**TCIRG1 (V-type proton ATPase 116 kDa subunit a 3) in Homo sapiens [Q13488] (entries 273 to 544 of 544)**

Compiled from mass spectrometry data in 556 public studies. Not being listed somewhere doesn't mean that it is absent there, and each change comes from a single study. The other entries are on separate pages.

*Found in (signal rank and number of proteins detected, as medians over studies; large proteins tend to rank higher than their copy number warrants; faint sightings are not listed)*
• A549 cells (Homo sapiens with Influenza B virus)	#3100 of 5300 (1 study)
• hepatocytes	#3000 of 5100 (1 study)
• A549-ACE2 cells (Homo sapiens with Severe acute respiratory syndrome coronavirus 2)	#3300 of 6000 (2 studies, 3100 to 3400)
• U937 cells	#3200 of 5800 (3 studies, 2900 to 4900)
• occipital artery	#2800 of 4200 (1 study)
• articular chondrocytes	#3600 of 7200 (1 study)
• leukemic stem/progenitor cells	#3800 of 7800 (1 study)
• cervical squamous cell carcinoma cells	#3400 of 6300 (1 study)
• lung microvascular endothelial cells	#2900 of 4600 (1 study)
• liver	#3100 of 5200 (10 studies, middle half 2500 to 4000)
• K562 cells	#3700 of 7300 (3 studies, 2100 to 5200)
• KURAMOCHI cells	#3100 of 5100 (1 study)
• CD4+ CAR-T cells	#3100 of 5100 (1 study)
• tonsil	#3100 of 5000 (1 study)
• Ramos cells	#3600 of 6800 (1 study)
• glioblastoma cells	#3700 of 7200 (3 studies, 2900 to 4600)
• osteosarcoma cells	#3700 of 7100 (1 study)
• iPSC-derived cardiomyocytes	#4100 of 8800 (2 studies, 2200 to 6000)
• HaCaT cells	#4200 of 9000 (2 studies, 3300 to 5100)
• MFM223 and MDA-MB-231 cells	#3700 of 6900 (1 study)
• SNU-423 cells	#3600 of 6600 (1 study)
• low-grade serous ovarian carcinoma cell lines	#3300 of 5500 (1 study)
• jejunal mucosa	#3600 of 6400 (1 study)
• iPSC-derived myoblasts	#3400 of 5700 (1 study)
• colon goblet cells	#3700 of 6800 (1 study)
• CD8+ CAR-T cells	#3600 of 6400 (1 study)
• U2OS cells	#3700 of 6700 (11 studies, middle half 2900 to 4100)
• patient-derived tumoroids	#3700 of 6600 (1 study)
• SW1990 cells	#3800 of 7000 (1 study)
• KMS-34 cells	#3100 of 4700 (1 study)
• LNCaP cells	#3600 of 6300 (4 studies, 2000 to 4800)
• NCI-H292 cells	#3600 of 6000 (1 study)
• PNT1A cells	#3400 of 5300 (1 study)
• choroid plexus organoids	#3700 of 6300 (1 study)
• MCF10A cells	#4000 of 7300 (4 studies, 3000 to 4500)
• LPS141 cells	#3800 of 6600 (1 study)
• Hep3B2.1-7 cells	#3800 of 6600 (1 study)
• cultured breast cell line	#3900 of 6900 (1 study)
• NCI-H1975 cells	#4200 of 7900 (1 study)
• Panc-1 cells	#4000 of 7200 (4 studies, 3500 to 4900)
• 22Rv1 cells	#3600 of 6000 (4 studies, 2800 to 4400)
• MCF7 cells	#4200 of 7900 (8 studies, middle half 3800 to 5200)
• Merkel cell carcinoma xenograft tumor (Homo sapiens with Mus musculus)	#4900 of 11000 (1 study)
• 1321N1 cells	#4900 of 11000 (1 study)
• BT-20 cells	#4300 of 8100 (1 study)
• SD-1 cells	#3600 of 5700 (1 study)
• prostate cancer cells	#4400 of 8400 (2 studies, 3400 to 5400)
• A375 cells	#4100 of 7000 (6 studies, 1800 to 6000)
• HAP1 cells	#3800 of 6300 (3 studies, 3100 to 6300)
• MDA-MB-231-LM2 cells	#3600 of 5600 (1 study)
• colon organoids	#3600 of 5400 (2 studies, 2000 to 5100)
• HMC3 cells	#4400 of 8100 (2 studies, 4300 to 4500)
• induced pluripotent stem cells	#4200 of 7600 (2 studies, 3100 to 5400)
• ME-1 cells	#3700 of 5800 (1 study)
• SK-MEL-2 cells	#4000 of 6600 (1 study)
• CaOV3 cells	#3500 of 5000 (1 study)
• HPAC cells	#3900 of 6100 (1 study)
• skin organoid epidermis	#4200 of 7100 (1 study)
• NALM-6 cells	#4500 of 8100 (1 study)
• urothelial cells (Homo sapiens with BK polyomavirus)	#4300 of 7500 (1 study)
• embryoid bodies	#4700 of 9000 (1 study)
• thoracic aorta	#4100 of 6800 (1 study)
• VCaP cells	#4200 of 7100 (1 study)
• urothelial cells	#4400 of 7500 (1 study)
• bone marrow plasma cells	#3900 of 5900 (1 study)
• KM12 cells	#4200 of 6700 (1 study)
• gastric cancer cell lines	#4400 of 7500 (1 study)
• breast	#4400 of 7300 (1 study)
• jejunal enterocytes	#4100 of 6200 (1 study)
• U1 cells (Homo sapiens with Human immunodeficiency virus 1)	#4100 of 6400 (1 study)
• KBM-7 cells	#4500 of 7500 (1 study)
• glioma stem cells	#4400 of 7000 (1 study)
• SK-MEL-147 cells	#4700 of 8000 (1 study)
• MDA-MB-468 cells	#4900 of 8800 (2 studies, 4400 to 5400)
• prostate cancer organoids	#4400 of 7100 (1 study)
• induced hepatocytes	#4000 of 5900 (1 study)
• HCT116 cells	#4900 of 8400 (2 studies, 4000 to 5700)
• HUVEC-CS cells	#4100 of 5900 (1 study)
• RCC4 cells	#4300 of 6300 (1 study)
• CD34+ hematopoietic stem/progenitor cells	#4500 of 7000 (1 study)
• embryonic stem cells	#5200 of 9000 (1 study)
• MCF7 and T47D cells	#4700 of 7400 (1 study)
• HFFF-TERT fibroblasts (Homo sapiens with human cytomegalovirus)	#4700 of 7300 (1 study)
• SaOS-2 cells	#4600 of 7000 (1 study)
• NCI-H929 cells	#5100 of 8500 (1 study)
• TEX cells	#4500 of 6800 (1 study)
• mobilized peripheral blood CD34+ cells	#5100 of 8300 (1 study)
• OVCAR-3 cells	#5200 of 8700 (2 studies, 3500 to 6900)
• transplanted colon organoids	#4600 of 6700 (1 study)
• MelJuSo cells	#4600 of 6700 (1 study)
• HEK293 cells	#5400 of 9000 (2 studies, 3400 to 7400)
• DLD-1 cells	#5500 of 9300 (2 studies, 4900 to 6100)
• SW480 cells	#5200 of 7800 (2 studies, 4100 to 6300)
• KYSE-270 cells	#5400 of 8300 (1 study)
• MEL202 R625G-DEG cells	#5300 of 7900 (1 study)
• SNU-C5 cells	#5400 of 8000 (1 study)
• A431 cells	#5400 of 8000 (2 studies, 5300 to 5500)
• NCI-H660 cells	#5900 of 9500 (1 study)
• SNU-C5 cells (Homo sapiens with Escherichia coli)	#5900 of 9100 (1 study)

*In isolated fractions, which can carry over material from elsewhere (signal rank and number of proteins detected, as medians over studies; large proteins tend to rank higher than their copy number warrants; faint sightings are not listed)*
• A549 cells, late endosomes (Homo sapiens with Influenza A virus)	#44 of 7200 (1 study)
• IMR-90 cells, lysosomes	#52 of 1300 (1 study)
• foreskin fibroblasts, nucleus	#160 of 4500 (1 study)
• HL-60 cells, SMA-resistant membranes	#110 of 1400 (1 study)
• A549 cells, early endosomes (Homo sapiens with Influenza A virus)	#280 of 7400 (1 study)
• IMR-90 cells, insoluble fraction	#460 of 7300 (1 study)
• iPSC-derived cardiac fibroblast matrix, decellularized extracellular matrix	#450 of 5700 (1 study)
• ARPE-19 cells, late endosomes	#390 of 2400 (1 study)
• metastatic melanoma tissue, extracellular vesicles	#650 of 6000 (1 study)
• monocyte-derived macrophages, cell surface	#250 of 890 (1 study)
• lung adenocarcinoma cell lines, membranes	#410 of 2200 (1 study)
• RPMI 8226 cells, cell surface	#480 of 2900 (2 studies, 240 to 730)
• K562 cells, lysosomes	#580 of 3700 (1 study)
• dermal fibroblasts, extracellular matrix	#400 of 1400 (1 study)
• U2OS cells, mitochondria	#530 of 2100 (1 study)
• engineered vascular tissue, ECM-enriched extract (guanidine)	#1100 of 7800 (1 study)
• myoblasts, membranes	#670 of 3000 (1 study)
• K562 cells, lysosomal insoluble fraction	#780 of 3600 (1 study)
• U2OS cells, chromatin	#740 of 3100 (1 study)
• MRC-5 cells, membranes	#710 of 2800 (1 study)
• glioblastoma cells, mitochondria-associated membranes	#1200 of 7500 (1 study)
• engineered vascular tissue, soluble extract	#1300 of 8100 (1 study)
• fibroblasts, organelles (Homo sapiens with Murine respirovirus)	#1700 of 6700 (1 study)
• fibroblasts, organelles	#1700 of 6700 (1 study)

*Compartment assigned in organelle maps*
• lysosome	U2OS cells, HFFF2 cells, SGBS adipocytes, SGBS preadipocytes
• endoplasmic reticulum	MRC-5 cells, fibroblasts

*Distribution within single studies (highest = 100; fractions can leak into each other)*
• pleura cancer cell lines 100, pancreas cancer cell lines 53, thyroid cancer cells 49, kidney cancer cell lines 48, down to soft tissue cancer cell lines 15
• hCMEC/D3 cells plasma membrane 100, hCMEC/D3 cells crude membranes 64, HBMEC/ciB cells plasma membrane 42, HBMEC/ciB cells crude membranes 27
• BT-549 cells 100, HCC70 cells 93, HCC1187 cells 79, SK-BR-3 cells 66, down to LCC2 cells 35
• hepatic stellate cells 100, Kupffer cells 89, liver sinusoidal endothelial cells 24, hepatocytes 3
• foreskin fibroblasts 100, induced pluripotent stem cells 18, embryoid bodies 15
• foreskin fibroblasts 100, embryoid bodies 42, embryonic stem cells 34
• foreskin fibroblasts 100, embryoid bodies 57, embryonic stem cells 47
• ML-2 cells 100, SKM-1 cells 85, OCI-AML3 cells 82, MM1 cells 75, down to HEL92.1.7 cells 3
• SH-4 cells 100, RPMI-7951 cells 53, A375 cells 40, G-361 cells 36, down to SK-MEL-1 cells 28
• COG-LL-394h cells 100, TALL-104 cells 88, COG-LL-355h cells 75, TMD5 cells 57, down to Jurkat cells 15
• SU.86.86 cells 100, KYSE-270 cells 11
• foreskin fibroblasts 100, 2102Ep cells 16
• lung alveoli 100, mature scar 40, fibroblastic foci 31
• HUVEC 100, iPSC-derived endothelial cells 75, induced pluripotent stem cells 11
• fractions of trophectoderm stem cells: nanovesicles 100, extracellular vesicles 45, whole 37
• stromal vascular fraction 100, white adipose tissue 29, adipocytes 19
• SNU-387 cells 100, HLF cells 45, HLE cells 38, PH5CH hepatocytes 29, down to SNU-182 cells 2
• AsPC-1 cells 100, SW1990 cells 50, HPAC cells 42, PANC-1 cells 30, down to Panc 10.05 cells 5
• GAMG cells 100, A549 cells 36, U2OS cells 12, HepG2 cells 12, down to K562 cells 1
• SNU-387 cells 100, HLF cells 45, HLE cells 38, PH5CH cells 29, down to SNU-182 cells 2
• astrocytes 100
• astrocytes membranes 100, GIN8 cells membranes 49, GIN31 cells membranes 40
• gastric tumor tissue 100, gastric tumor stroma 28, gastric tumor tissue immune cells 20

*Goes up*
• human A431 epidermoid carcinoma cells | gefitinib (48 h) vs untreated, both with control siRNA | 1.3-fold (n=3)
• human A549 lung adenocarcinoma cells | bleomycin (60 ug/mL, 72 h) vs DMSO control | 2.3-fold (n=5)
• human A549 lung carcinoma cells | cisplatin vs dimethylformamide vehicle | 1.5-fold (n=5)
• human ASC/TERT1 adipose-derived mesenchymal stem cells carrying an empty vector | osteogenic induction for 14 days vs growth medium (day 0), mock control cells | 1.8-fold (n=3)
• engineered cardiac microtissues from human embryonic stem cell-derived cardiomyocytes and fibroblasts | hESC-macrophage engraftment vs no macrophages, day 3 | 1.7-fold (n=7)
• engineered cardiac microtissues from human embryonic stem cell-derived cardiomyocytes and fibroblasts | hESC-macrophage engraftment vs no macrophages, day 14 | 1.7-fold (n=9)
• human CD4+ T cells infected in vitro with wild-type HIV-1 | tazemetostat vs DMSO, wild-type HIV-1 infection | 1.6-fold (n=6)
• chronically stimulated human primary CD8+ T cells expanded in culture | TWS119 (7 µmol/L) vs DMSO | 2.7-fold (n=3)
• colorectal carcinoma tissue vs colorectal adenoma tissue | colorectal cancer vs adenoma | 1.6-fold (n=30)
• primary human coronary artery endothelial cells cultured for 7 days | 1% O2 vs 20% O2 for 7 days | 1.7-fold (n=5)
• cultured human cells | STM METTL3 inhibitor vs DMSO | 1.4-fold (n=4)
• human HCC827 lung adenocarcinoma cells | gefitinib-resistant HCC827/GR vs parental HCC827 | 1.9-fold (n=3)
• 3D spheroids of primary human hepatocytes | serum-free substitute vs fetal bovine serum at seeding, 1 week culture | 3.3-fold (n=4)
• 3D spheroids of primary human hepatocytes | serum-free substitute vs fetal bovine serum at seeding, 2 weeks culture | 1.6-fold (n=4)
• NP-40-insoluble fraction of human IMR90 lung fibroblasts | replicative senescent vs proliferative | 1.6-fold (n=4)
• NP-40-insoluble fraction of human IMR90 lung fibroblasts | replicative senescent vs proliferative, both ATP-supplemented | 1.5-fold (n=4)
• NP-40-soluble fraction of human IMR90 lung fibroblasts | replicative senescent vs proliferative, both ATP-supplemented | 1.5-fold (n=4)
• total lysate of human IMR90 lung fibroblasts | replicative senescent vs proliferative | 1.5-fold (n=4)
• induced hepatocytes differentiated from human iPSCs in culture vs human induced pluripotent stem cells | induced hepatocytes vs iPSCs, both control | 2.2-fold (n=5)
• intestinal biopsies (ileum or colon) from newly diagnosed, treatment-naive patients and healthy controls | Crohn's disease vs healthy control | 2.3-fold (n=67)
• human iPSC-derived endothelial cells vs human induced pluripotent stem cells | iPSC-derived endothelial cells (day 21) vs undifferentiated iPSCs | 7.3-fold (n=3)
• human induced pluripotent stem cells differentiated into keratinocytes in culture | day 17 of differentiation vs day 0 | 3.7-fold (n=5)
• human Ff-I01 iPSCs differentiated into hepatocyte-like cells in 2D culture | day 4 of differentiation vs day 0 iPSCs | 2.9-fold (n=2)
• human Ff-I01 iPSCs differentiated into hepatocyte-like cells in 2D culture | day 7 of differentiation vs day 0 iPSCs | 3.4-fold (n=3)
• human Ff-I01 iPSCs differentiated into hepatocyte-like cells in 2D culture | day 9 of differentiation vs day 0 iPSCs | 3.6-fold (n=3)
• human Ff-I01 iPSCs differentiated into hepatocyte-like cells in 2D culture | day 11 of differentiation vs day 0 iPSCs | 3.1-fold (n=3); this study has 3 more such comparisons
• lysosomes isolated by Lyso-IP from human K562 CRISPRi cells (total lysosomal extract) | MYLIP knockdown vs non-targeting control | 2-fold (n=3)
• human LNCaP cells grown in charcoal-stripped serum medium | 10 nM R1881 vs ethanol vehicle | 1.9-fold (n=3)
• membrane proteins from human lung adenocarcinoma cell lines | CL1-5 cell line vs CL1-0 cell line | 3.6-fold (n=3)
• monocyte-derived myeloid cells from healthy human blood donors vs monocytes from healthy human blood donors | M1 macrophages vs monocytes | 2.4-fold (n=3)
• monocyte-derived myeloid cells from healthy human blood donors vs monocytes from healthy human blood donors | M2 macrophages vs monocytes | 2.1-fold (n=3)
• human MCF10A cells | TGF-β1 (10 days) vs untreated | 1.8-fold (n=2)
• human MDA-MB-231 breast cancer cells | palbociclib (7 days) vs DMSO, in serum-containing medium | 2.9-fold (n=2)
• human MDA-MB-231 breast cancer cells | palbociclib (7 days) vs DMSO, serum-free medium for the last 24 h | 2.5-fold (n=3)
• human OCI-Ly7 diffuse large B cell lymphoma cells | EZH2 inhibitor vs DMSO | 1.5-fold (n=4)
• human PaTu-8988T pancreatic cancer cells | 5 uM brequinar (24 h) vs DMSO | 1.7-fold (n=3)
• human SEM B-cell acute lymphoblastic leukemia cells carrying an auxin-inducible degron on CTCF | CTCF degradation by IAA (24 h) vs untreated | 1.3-fold (n=3)
• human SEM B-cell acute lymphoblastic leukemia cells carrying an auxin-inducible degron on CTCF | CTCF degradation by IAA (48 h) vs untreated | 1.5-fold (n=3)
• in vitro differentiated human SGBS adipocytes | 10 µM TBBPA vs DMSO (8 days) | 1.6-fold (n=4)
• full-thickness skin biopsies from leg wounds of healthy older adults | 2 days after wounding vs 1 day after wounding | 1.7-fold (n=14)
• full-thickness skin biopsies from leg wounds of healthy older adults | 7 days after wounding vs 1 day after wounding | 1.4-fold (n=14)
• human SKOV3-IP1 ovarian cancer cells | 500 nM decitabine vs untreated | 2.2-fold (n=3)
• undifferentiated human THP-1 monocytic cells | 20 nm ammonium gold nanoparticles (15 µg/mL, 24 h) vs untreated | 1.6-fold (n=3)
• PMA-differentiated human THP-1 macrophages vs human THP-1 cells | PMA-differentiated M0 macrophages vs undifferentiated THP-1 monocytes | 12-fold (n=3)
• human naive pluripotent stem cells differentiated in 2D culture toward trophectoderm | 2% DMSO vs N2B27 medium without DMSO | 2.2-fold
• human U251 glioblastoma cells under continuous temozolomide treatment | temozolomide for 3 days vs untreated | 1.7-fold (n=5)
• human U251 glioblastoma cells under continuous temozolomide treatment | temozolomide for 6 days vs untreated | 2.4-fold (n=5)
• human U251 glioblastoma cells under continuous temozolomide treatment | temozolomide for 10 days vs untreated | 1.6-fold (n=5)
• tissue-engineered human veins | reconditioning with whole blood vs decellularized | 1.4-fold (n=15)

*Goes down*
• human 22Rv1 prostate cancer cells vs human RWPE-1 benign prostate epithelial cells | 22Rv1 prostate cancer cells vs benign RWPE-1 cells, both in MEM | 1.5-fold (n=3)
• primary B cells isolated from human peripheral blood and cultured | EBV infection (2 days) vs uninfected | 1.5-fold (n=3)
• primary B cells isolated from human peripheral blood and cultured | EBV infection (4 days) vs uninfected | 1.6-fold (n=3)
• primary B cells isolated from human peripheral blood and cultured | EBV infection (7 days) vs uninfected | 1.9-fold (n=3)
• primary B cells isolated from human peripheral blood and cultured | EBV infection (14 days) vs uninfected | 1.9-fold (n=3)
• cultured human cancer cells carrying mutant p53 R273H | p53 and p62 double knockdown vs control shRNA | 1.5-fold (n=2)
• extracellular matrix purified from cultured human dermal fibroblasts with inducible shRNA, treated with sorbitol | doxycycline-induced anti-PRSS35 shRNA vs anti-PRSS35 shRNA without doxycycline (DMSO) | 1.5-fold (n=3)
• laser-microdissected epithelial cells from human fallopian tube lesions and high-grade serous carcinoma | STIL vs FOXJ1-negative epithelium | 1.6-fold (n=8)
• laser-microdissected epithelial cells from human fallopian tube lesions and high-grade serous carcinoma | invasive carcinoma vs FOXJ1-negative epithelium | 2.3-fold (n=6)
• human HEK cells with inducible His-tagged AFG3L2 | doxycycline-induced AFG3L2 E408Q vs uninduced (DMSO) | 1.6-fold (n=5)
• lysosomes purified from human HEK293T cells | LYSET knockout vs wild type | 3.1-fold (n=3)
• immature hepatocytes (day 16 of differentiation) derived from human embryonic stem cells | HNF4A DNA-binding domain deletion vs wild type, at day 16 | 2.4-fold (n=4)
• human HT-29 colorectal adenocarcinoma cells | 25 µM mitragynine (24 h) vs DMSO vehicle | 2-fold (n=5)
• human HT-29 colorectal adenocarcinoma cells | 50 µM mitragynine (24 h) vs DMSO vehicle | 1.9-fold (n=5)
• human induced pluripotent stem cells 201B7 vs human dermal fibroblasts HDF1388 in culture | iPSC 201B7 vs parental dermal fibroblasts | 15-fold (n=3)
• decellularized extracellular matrix deposited by iPSC-derived cardiac fibroblasts | pro-fibrotic conditions (no bFGF, higher seeding density) vs control (bFGF) | 2.2-fold (n=3)
• human KOLF2.1J iPSCs differentiated into neurons in culture | day 7 of neuronal differentiation vs undifferentiated iPSCs | 2.8-fold (n=5)
• human K029A melanoma cells | chronic BRAF-inhibitor resistant vs parental, both DMSO-treated | 1.7-fold (n=3)
• human K562 leukemia cells | CDS2 knockout vs control sgRNA | 1.9-fold (n=4)
• lysosomes isolated by Lyso-IP from human K562 CRISPRi cells (total lysosomal extract) | ATP6V1E1 knockdown vs non-targeting control | 1.7-fold (n=3)
• fresh-frozen tumour tissue from patients with liver or bile duct cancers | hepatocellular carcinoma vs intrahepatic cholangiocarcinoma on normal liver | 3.9-fold (n=6)
• early-stage non-small cell lung cancer tumours | large cell neuroendocrine carcinoma vs adenocarcinoma | 1.4-fold (n=10)
• FACS-sorted green-labelled human M1B26 cells (transformed MCF10A derivative) vs FACS-sorted red-labelled human MCF10A breast epithelial cells | transformed M1B26 cells vs MCF10A cells | 1.9-fold (n=5)
• soluble nuclear fraction of human MB135 myoblasts with inducible PABPN1 Ala16 | doxycycline-induced expanded PABPN1 (Ala16) vs vehicle | 1.9-fold (n=3)
• human MCF7 breast cancer cells | long-term estrogen-deprived (LTED) vs parental, both serum-starved and unstimulated | 2.7-fold (n=3)
• human MCF7 breast cancer cells | tamoxifen-resistant (TAMR) vs parental, both serum-starved and unstimulated | 2.1-fold (n=3)
• human MCF7 breast cancer cells | long-term estrogen-deprived (LTED) cells in their own estrogen-free medium vs parental cells in normal medium | 2.4-fold (n=3)
• human MCF7 breast cancer cells | tamoxifen-resistant (TAMR) cells with 4-hydroxytamoxifen vs parental cells in normal medium | 2.1-fold (n=3)
• human MCF7 breast cancer cells | long-term estrogen deprivation vs parental regular medium | 2.6-fold (n=3)
• human NCI-H1944 lung adenocarcinoma cells | IFN-γ (24 h) vs no IFN-γ, both with PTP4A1 siRNA | 1.3-fold (n=3)
• human OPM2 multiple myeloma cells | 3 nM carfilzomib (16 h) vs DMSO | 1.4-fold (n=3)
• human PC-3 prostate cancer cells | long-term zinc treatment vs untreated | 2.3-fold (n=3)
• human induced pluripotent stem cell-derived retinal pigment epithelium monolayers | 12 h after enzymatic dissociation vs undissociated monolayer | 1.3-fold (n=3)
• human induced pluripotent stem cell-derived retinal pigment epithelium monolayers | 48 h after enzymatic dissociation vs undissociated monolayer | 1.4-fold (n=3)
• human RWPE-1 benign prostate epithelial cells | KSFM vs MEM culture medium in RWPE-1 cells | 1.7-fold (n=3)
• in vitro differentiated human SGBS adipocytes | rosiglitazone vs DMSO (8 days) | 1.9-fold (n=3)
• in vitro differentiated human SGBS adipocytes | 10 µM TBBPS vs DMSO (8 days) | 1.8-fold (n=4)
• sonicate fluid from arthroplasty components removed at revision surgery from people | periprosthetic joint infection vs non-infectious arthroplasty failure | 2.2-fold (n=24)

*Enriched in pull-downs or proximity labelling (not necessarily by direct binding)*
• neutravidin pull-downs of clicked probe-labeled proteins from human epithelial cancer cells | x-alk-IAA probe with UV vs without UV | quantified only in x-alk-IAA UV (n=4)
• anti-HA pull-downs from human glioblastoma cells | CD47 pull-down vs control vector | 8.4-fold (n=3)
• GFP-Trap pull-downs from lentivirally transduced human HUVECs | mEGFP-SEC22B pull-down vs mEGFP alone pull-down | quantified only in SEC22B-GFP (n=3)
• anti-galectin-9 immunoprecipitates from human monocyte-derived dendritic cells vs anti-IgG isotype control immunoprecipitates from human monocyte-derived dendritic cells | galectin-9 IP vs isotype IgG IP | 190-fold (n=3)
• streptavidin pull-downs of newly synthesized extracellular matrix proteins from human NCI-H358 lung carcinoma cell tumoroids | Ac4GalNAz-labelled pull-down vs vehicle (DMSO) pull-down | quantified only in tumoroid Ac4GalNAz (n=4)
• anti-Cav-1 pull-downs from human XG-21 myeloma cells vs anti-IgG isotype control pull-downs from human XG-21 myeloma cells | Cav-1 pull-down vs IgG isotype control pull-down | quantified only in Cav-1 IP (n=5)

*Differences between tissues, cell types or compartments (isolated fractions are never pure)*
• Homo sapiens | embryonal carcinoma cells vs foreskin fibroblasts | 6.1-fold lower (n=3)
• Homo sapiens A549 cells | late vs early endosomes, infected without amphotericin B | 6.6-fold higher (n=3)
• Homo sapiens | primary adipocytes vs stromal vascular fraction | 5.3-fold lower (n=7)
• washed milk fat globules from human breast milk | milk fat globule membrane fraction vs intact milk fat globules | 4.7-fold higher (n=12)
• archival FFPE triple-negative breast cancer tissue, laser-microdissected cellular neighborhoods | immune-enriched vs tumor-enriched cellular neighborhood | 3.8-fold higher (n=4)
• Homo sapiens | cancer-associated fibroblasts vs cancer cell lines | 7.9-fold higher (n=3)
• Homo sapiens CD4+ T cells | membrane/organelle fraction vs cytosol, resting cells | 3.6-fold higher (n=3)
• Homo sapiens | cultured fibroblasts vs cultured keratinocytes | 3.5-fold higher (n=5)
• Homo sapiens | embryonic stem cells vs foreskin fibroblasts | quantified only in Fibroblasts (n=3)
• laser-capture microdissected formalin-fixed lung tissue from humans | epithelium overlying fibroblastic foci vs IPF alveoli | 2.8-fold higher (n=11)
• laser-microdissected epithelial cells from human fallopian tube lesions and high-grade serous carcinoma | FOXJ1-positive vs FOXJ1-negative epithelium | 1.6-fold higher (n=25)
• Homo sapiens | fibroblastic focus vs adjacent alveoli | 2.8-fold lower (n=6)
• Homo sapiens | fibroblasts vs iPSCs | 3.4-fold higher (n=3)
• Homo sapiens | foreskin fibroblasts vs H9 embryonic stem cells | 2.9-fold higher (n=3)
• Homo sapiens | foreskin fibroblasts vs HS980 embryonic stem cells | 2.1-fold higher (n=3)
• Homo sapiens foreskin fibroblasts | nuclear vs cytoplasmic fraction, mock-infected | 23-fold higher (n=3)
• Homo sapiens | tumor cell regions vs cancer-associated fibroblast regions | 3.6-fold higher (n=3)
• Homo sapiens HBMEC/ciB cells | plasma membrane vs crude membrane in HBMEC/ciB cells | 1.5-fold higher (n=3)
• Homo sapiens plasma membrane | HBMEC/ciB vs hCMEC/D3 plasma membrane | 2.4-fold lower (n=3)
• Homo sapiens hCMEC/D3 cells | plasma membrane vs crude membrane in hCMEC/D3 cells | 1.5-fold higher (n=3)
• Homo sapiens | immortalized HCMEC/D3 cells vs primary HBMVEC | 2-fold lower (n=3)
• Homo sapiens | hepatic stellate cells vs hepatocytes | 36-fold higher (n=3)
• Homo sapiens | HUVECs vs iPSCs | 9.5-fold higher (n=3)
• Homo sapiens | liver sinusoidal endothelial cells vs hepatocytes | 8.3-fold higher (n=3)
• Homo sapiens | low-density vs normal-density neutrophils, both after surgery | 2.7-fold lower (n=4)
• laser-microdissected formalin-fixed paraffin-embedded lung sections from people with idiopathic pulmonary fibrosis | blood vessels vs alveoli | 2.4-fold lower (n=3)
• extracellular vesicles from human MDA-MB-231 breast cancer cells | MoVes vs small EVs | 1.5-fold higher (n=3)
• Homo sapiens | islets vs exocrine tissue, non-pregnant | 4-fold lower (n=6)
• Homo sapiens | stroma vs tumor epithelium | 1.7-fold lower (n=15)
• Homo sapiens | whole adipose tissue vs stromal vascular fraction | 3.3-fold lower (n=7)

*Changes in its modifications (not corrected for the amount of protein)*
• S685 phosphorylation (Q13488): human PANC-1 pancreatic carcinoma cells | vvDD-IL2 vaccinia virus infection vs mock | 1.3-fold higher (n=4)